== Free fatty acids, bile acids and eicosanoids in plasma of adult female wild-type mice ==

Plasma was taken by cardiac puncture into lithium heparin from adult female wild-type mice, which serve as controls for the Dp16 mouse model of Down syndrome. Lipids were extracted with cold methanol and measured by negative-mode reversed-phase LC-MS. The targeted panel covers free fatty acids, bile acids, lysophosphatidic acids and oxidized fatty-acid mediators such as prostaglandins and HETEs.

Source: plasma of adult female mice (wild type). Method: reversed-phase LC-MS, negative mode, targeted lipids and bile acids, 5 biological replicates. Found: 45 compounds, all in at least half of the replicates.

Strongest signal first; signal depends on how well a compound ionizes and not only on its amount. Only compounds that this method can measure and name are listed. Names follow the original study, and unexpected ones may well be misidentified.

1. Palmitic acid
2. Oleic acid
3. Stearic acid
4. Linoleic acid
5. Palmitoleic acid
6. Arachidonic acid
7. Docosahexaenoic acid
8. gamma-Linolenic acid
9. Myristic acid
10. 15(S)-HETE
11. Dihomo-gamma-linolenic acid
12. Adrenic acid
13. Docosapentaenoic acid
14. EPA
15. Cholic acid
16. Lauric acid
17. Myristoleic acid
18. Deoxycholic acid
19. Taurocholic acid
20. Capric acid
21. LPA 16:0
22. Tauromuricholic acid
23. Muricholic acid
24. Taurodeoxycholic acid
25. LPA 18:0
26. 13-HODE
27. LPA 18:2
28. 12,13-DiHOME
29. LPA 17:1
30. Taurochenodeoxycholic acid
31. Dodecanedioic acid
32. 9-HODE
33. Prostaglandin A2
34. LPA 20:4
35. Prostaglandin E2
36. Tauroursodeoxycholic acid
37. LPA 16:1
38. Resolvin E1
39. LTB4
40. Prostaglandin B2
41. LPA 22:6
42. Glycocholic acid
43. Prostaglandin J2
44. LPA 14:0
45. LPA 18:1

The strongest signals come from the common long-chain free fatty acids: palmitic, oleic, stearic and linoleic acid. Bile acids, mostly cholic acid and taurine-conjugated forms, and signalling lipids such as prostaglandins and leukotriene B4 give much weaker signals.